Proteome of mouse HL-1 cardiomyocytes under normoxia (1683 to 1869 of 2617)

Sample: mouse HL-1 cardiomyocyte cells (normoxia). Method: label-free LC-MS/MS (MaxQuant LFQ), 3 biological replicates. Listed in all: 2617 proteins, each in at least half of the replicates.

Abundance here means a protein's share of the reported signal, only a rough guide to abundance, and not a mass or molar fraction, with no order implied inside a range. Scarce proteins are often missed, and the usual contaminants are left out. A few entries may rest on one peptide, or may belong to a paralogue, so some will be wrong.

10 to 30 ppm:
Aaas – Aladin [P58742]
Actn3 – Alpha-actinin-3 [O88990]
Acyp1 – Acylphosphatase-1 [P56376]
Adar – Double-stranded RNA-specific adenosine deaminase [Q99MU3]
Adissp – Adipose-secreted signaling protein [Q9D1K7]
Adprh – ADP-ribosylhydrolase ARH1 [P54923]
Agps – Alkyldihydroxyacetonephosphate synthase, peroxisomal [Q8C0I1]
Alcam – CD166 antigen [Q61490]
Als2 – Alsin [Q920R0]
Angptl2/Angptl1 – Angiopoietin-related protein 2 [Q9R045]
Ano6 – Anoctamin-6 [Q6P9J9]
Ap2s1 – AP-2 complex subunit sigma [P62743]
Apeh – Acylamino-acid-releasing enzyme [Q8R146]
Arhgef1 – Rho guanine nucleotide exchange factor 1 [Q61210]
Arl6ip5 – PRA1 family protein 3 [Q8R5J9]
Aspscr1 – Tether containing UBX domain for GLUT4 [Q8VBT9]
Bcat2 – Branched-chain-amino-acid aminotransferase, mitochondrial [O35855]
Bles03 – UPF0696 protein C11orf68 homolog [Q8VD62]
Bloc1s2 – Biogenesis of lysosome-related organelles complex 1 subunit 2 [Q9CWG9]
Brk1 – Protein BRICK1 [Q91VR8]
Cbr1 – Carbonyl reductase [NADPH] 1 [P48758]
Cc2d1a – Coiled-coil and C2 domain-containing protein 1A [Q8K1A6]
Ccar2 – Cell cycle and apoptosis regulator protein 2 [Q8VDP4]
Cd2ap – CD2-associated protein [Q9JLQ0]
Cdk18/Cdk16/Cdk17 – Cyclin-dependent kinase 18 [Q04899]
Chmp2a – Charged multivesicular body protein 2a [Q9DB34]
Cmc1 – COX assembly mitochondrial protein homolog [Q9CPZ8]
Cnpy4 – Protein canopy homolog 4 [Q8BQ47]
Col1a1 – Collagen alpha-1(I) chain [P11087]
Cpsf1 – Cleavage and polyadenylation specificity factor subunit 1 [Q9EPU4]
Cstf1 – Cleavage stimulation factor subunit 1 [Q99LC2]
Ctnnbl1 – Beta-catenin-like protein 1 [Q9CWL8]
Cul3 – Cullin-3 [Q9JLV5]
Dcakd – Dephospho-CoA kinase domain-containing protein [Q8BHC4]
Dglucy – D-glutamate cyclase, mitochondrial [Q8BH86]
Dhrs4 – Dehydrogenase/reductase SDR family member 4 [Q99LB2]
Dhx16 – Pre-mRNA-splicing factor ATP-dependent RNA helicase DHX16 [G3X8X0]
Dnajb12 – DnaJ homolog subfamily B member 12 [Q9QYI4]
Dok1 – Docking protein 1 [P97465]
Drg2 – Developmentally-regulated GTP-binding protein 2 [Q9QXB9]
Dtymk – Thymidylate kinase [P97930]
Ecm1 – Extracellular matrix protein 1 [Q61508]
Eif2s3x/Eif2s3y – Eukaryotic translation initiation factor 2 subunit 3, X-linked [Q9Z0N1]
Eif3i – Eukaryotic translation initiation factor 3 subunit I [Q9QZD9]
Eif4a2 – Eukaryotic initiation factor 4A-II [P10630]
Elac2 – Zinc phosphodiesterase ELAC protein 2 [Q80Y81]
Eml1/Eml6/Eml5 – Echinoderm microtubule-associated protein-like 1 [Q05BC3]
Etfdh – Electron transfer flavoprotein-ubiquinone oxidoreductase, mitochondrial [Q921G7]
Exosc8 – Exosome complex component RRP43 [Q9D753]
F7CVJ5
Fndc3b – Fibronectin type III domain-containing protein 3B [Q6NWW9]
Fstl1 – Follistatin-related protein 1 [Q62356]
Gamt – Guanidinoacetate N-methyltransferase [O35969]
Gba1 – Lysosomal acid glucosylceramidase [P17439]
Gna11/Gna14/Gnaq/… – Guanine nucleotide-binding protein subunit alpha-11 [P21278]
Gng12 – Guanine nucleotide-binding protein G(I)/G(S)/G(O) subunit gamma-12 [Q9DAS9]
Gng5 – Guanine nucleotide-binding protein G(I)/G(S)/G(O) subunit gamma-5 [Q80SZ7]
Golph3 – Golgi phosphoprotein 3 [Q9CRA5]
Grsf1 – G-rich sequence factor 1 [Q8C5Q4]
Gss – Glutathione synthetase [P51855]
Gstm2/Gstm4 – Glutathione S-transferase Mu 2 [P15626]
Hagh – Hydroxyacylglutathione hydrolase, mitochondrial [Q99KB8]
Hddc2 – 5'-deoxynucleotidase HDDC2 [Q3SXD3]
Htatsf1 – 17S U2 SnRNP complex component HTATSF1 [Q8BGC0]
Ifi211 – Interferon-activable protein 211 [P0DOV1]
Igbp1 – Immunoglobulin-binding protein 1 [Q61249]
Impdh1 – Inosine-5'-monophosphate dehydrogenase 1 [P50096]
Ipo9 – Importin-9 [Q91YE6]
Kank2/Kank1 – KN motif and ankyrin repeat domain-containing protein 2 [Q8BX02]
Kdm3b – Lysine-specific demethylase 3B [Q6ZPY7]
Kif20a – Kinesin-like protein KIF20A [P97329]
Larp7 – La-related protein 7 [Q05CL8]
Lrrc40 – Leucine-rich repeat-containing protein 40 [Q9CRC8]
Lsm6 – U6 snRNA-associated Sm-like protein LSm6 [P62313]
Lypla1 – Acyl-protein thioesterase 1 [P97823]
Macf1 – Microtubule-actin cross-linking factor 1, isoforms 1/2/3/4 [Q9QXZ0]
Maoa – Amine oxidase [flavin-containing] A [Q64133]
Map1s – Microtubule-associated protein 1S [Q8C052]
Map2k4 – Dual specificity mitogen-activated protein kinase kinase 4 [P47809]
Map7d1 – MAP7 domain-containing protein 1 [A2AJI0]
Mat2b – Methionine adenosyltransferase 2 subunit beta [Q99LB6]
Mcl1 – Induced myeloid leukemia cell differentiation protein Mcl-1 homolog [P97287]
Mms19 – MMS19 nucleotide excision repair protein homolog [Q9D071]
Mrpl47 – Large ribosomal subunit protein uL29m [Q8K2Y7]
Mrpl58 – Large ribosomal subunit protein mL62 [Q8R035]
Mrps27 – Small ribosomal subunit protein mS27 [Q8BK72]
Mrps5 – Small ribosomal subunit protein uS5m [Q99N87]
Mta1 – Metastasis-associated protein MTA1 [Q8K4B0]
Mtarc2 – Mitochondrial amidoxime reducing component 2 [Q922Q1]
Mtrex – Exosome RNA helicase MTR4 [Q9CZU3]
Mxra7 – Matrix-remodeling-associated protein 7 [Q9CZH7]
Myo1c – Unconventional myosin-Ic [Q9WTI7]
Ncstn – Nicastrin [P57716]
Ndufb7 – NADH dehydrogenase [ubiquinone] 1 beta subcomplex subunit 7 [Q9CR61]
Ndufb8 – NADH dehydrogenase [ubiquinone] 1 beta subcomplex subunit 8, mitochondrial [Q9D6J5]
Ndufb9 – NADH dehydrogenase [ubiquinone] 1 beta subcomplex subunit 9 [Q9CQJ8]
Ndufs3 – NADH dehydrogenase [ubiquinone] iron-sulfur protein 3, mitochondrial [Q9DCT2]
Nipsnap2 – Protein NipSnap homolog 2 [O55126]
Nploc4 – Nuclear protein localization protein 4 homolog [P60670]
Nub1 – NEDD8 ultimate buster 1 [P54729]
Nucks1 – Nuclear ubiquitous casein and cyclin-dependent kinase substrate 1 [Q80XU3]
Nup107 – Nuclear pore complex protein Nup107 [Q8BH74]
Nup88 – Nuclear pore complex protein Nup88 [Q8CEC0]
Nvl – Nuclear valosin-containing protein-like [Q9DBY8]
Oasl1 – 2'-5'-oligoadenylate synthase-like protein 1 [Q8VI94]
Ociad1 – OCIA domain-containing protein 1 [Q9CRD0]
Ogfr – Opioid growth factor receptor [Q99PG2]
Parp3 – Protein mono-ADP-ribosyltransferase PARP3 [Q3ULW8]
Pcolce – Procollagen C-endopeptidase enhancer 1 [Q61398]
Pde12 – 2',5'-phosphodiesterase 12 [Q3TIU4]
Pdia5 – Protein disulfide-isomerase A5 [Q921X9]
Pes1 – Pescadillo homolog [Q9EQ61]
Phax – Phosphorylated adapter RNA export protein [Q9JJT9]
Plaur – Urokinase plasminogen activator surface receptor [P35456]
Pmm2 – Phosphomannomutase 2 [Q9Z2M7]
Pnkp – Bifunctional polynucleotide phosphatase/kinase [Q9JLV6]
Polr1c – DNA-directed RNA polymerases I and III subunit RPAC1 [P52432]
Ppfia1 – Ppfia1 protein [B2RXQ2]
Ppp1r11 – E3 ubiquitin-protein ligase PPP1R11 [Q8K1L5]
Ppp4c – Serine/threonine-protein phosphatase 4 catalytic subunit [P97470]
Prkaca – cAMP-dependent protein kinase catalytic subunit alpha [P05132]
Prpf38a – Pre-mRNA-splicing factor 38A [Q4FK66]
Prpf4 – U4/U6 small nuclear ribonucleoprotein Prp4 [Q9DAW6]
Psmg1 – Proteasome assembly chaperone 1 [Q9JK23]
Ptgs1 – Prostaglandin G/H synthase 1 [P22437]
Pus7 – Pseudouridylate synthase 7 homolog [Q91VU7]
Pygb/Pygm/Pygl – Glycogen phosphorylase, brain form [Q8CI94]
Rad50 – DNA repair protein RAD50 [P70388]
Rae1 – mRNA export factor [Q8C570]
Raver1 – Ribonucleoprotein PTB-binding 1 [Q9CW46]
Rbm12 – RNA-binding protein 12 [Q8R4X3]
Rbms1/Rbms3 – RNA-binding motif, single-stranded-interacting protein 1 [Q91W59]
Rbpms2/Rbpms – RNA-binding protein with multiple splicing 2 [Q8VC52]
Rps6ka3/Rps6ka1/Rps6ka2 – Ribosomal protein S6 kinase alpha-3 [P18654]
Rrp7a – Ribosomal RNA-processing protein 7 homolog A [Q9D1C9]
Rrp9 – U3 small nucleolar RNA-interacting protein 2 [Q91WM3]
Sar1b – Small COPII coat GTPase SAR1B [Q9CQC9]
Scfd1 – Sec1 family domain-containing protein 1 [Q8BRF7]
Seh1l – Nucleoporin SEH1 [Q8R2U0]
Sephs1 – Selenide, water dikinase 1 [Q8BH69]
Sf3b6 – Splicing factor 3B subunit 6 [P59708]
Sfr1 – Swi5-dependent recombination DNA repair protein 1 homolog [Q8BP27]
Sfxn1 – Sideroflexin-1 [Q99JR1]
Sik3 – Serine/threonine-protein kinase SIK3 [Q6P4S6]
Skic8 – Superkiller complex protein 8 [Q9ERF3]
Slc38a2 – Sodium-coupled neutral amino acid symporter 2 [Q8CFE6]
Snrpb2 – U2 small nuclear ribonucleoprotein B'' [Q9CQI7]
Snx18 – Sorting nexin-18 [Q91ZR2]
Snx4 – Sorting nexin-4 [Q91YJ2]
Soat1 – Sterol O-acyltransferase 1 [Q61263]
Sra1 – Steroid receptor RNA activator 1 [Q80VJ2]
Src/Fyn/Srms/… – Proto-oncogene tyrosine-protein kinase Src [P05480]
Stk3 – Serine/threonine-protein kinase 3 [Q9JI10]
Stmn2 – Stathmin-2 [P55821]
Stx7 – Syntaxin-7 [O70439]
Stxbp1 – Syntaxin-binding protein 1 [O08599]
Suox – Sulfite oxidase, mitochondrial [Q8R086]
Syap1 – Synapse-associated protein 1 [Q9D5V6]
Szrd1 – SUZ RNA-binding domain-containing [Q6NXN1]
Taf15 – TAF15 RNA polymerase II, TATA box binding protein (TBP)-associated factor [Q8BQ46]
Tars3 – Threonine--tRNA ligase 2, cytoplasmic [Q8BLY2]
Tbl3 – Transducin beta-like protein 3 [Q8C4J7]
Tes – Testin [P47226]
Tgfb1i1 – Transforming growth factor beta-1-induced transcript 1 protein [Q62219]
Thoc6 – THO complex subunit 6 homolog [Q5U4D9]
Thumpd1 – THUMP domain-containing protein 1 [Q99J36]
Timm44 – Mitochondrial import inner membrane translocase subunit TIM44 [O35857]
Timm50 – Mitochondrial import inner membrane translocase subunit TIM50 [Q9D880]
Tmem181a – Transmembrane protein 181A [Q3U3W2]
Tmem263 – Transmembrane protein 263 [Q9DAM7]
Tns2 – Tensin-2 [Q8CGB6]
Trmt2a – tRNA (uracil-5-)-methyltransferase homolog A [Q8BNV1]
Ttc1 – Tetratricopeptide repeat protein 1 [Q91Z38]
Uap1 – UDP-N-acetylhexosamine pyrophosphorylase [Q91YN5]
Ubl4a – Ubiquitin-like protein 4A [P21126]
Ubxn1 – UBX domain-containing protein 1 [Q922Y1]
Ufc1 – Ubiquitin-fold modifier-conjugating enzyme 1 [Q9CR09]
Ufd1 – Ubiquitin recognition factor in ER-associated degradation protein 1 [P70362]
Usp4/Usp11 – Ubiquitin carboxyl-terminal hydrolase 4 [P35123]
Vta1 – Vacuolar protein sorting-associated protein VTA1 homolog [Q9CR26]
Washc2 – WASH complex subunit 2 [Q6PGL7]
Wdr18 – WD repeat-containing protein 18 [Q4VBE8]
Wdr43 – WD repeat-containing protein 43 [Q6ZQL4]
Wdr5 – WD repeat-containing protein 5 [P61965]
Wnk1/Wnk4 – Serine/threonine-protein kinase WNK1 [P83741]
Xrcc5 – X-ray repair cross-complementing protein 5 [P27641]
Znrd2 – Protein ZNRD2 [P56873]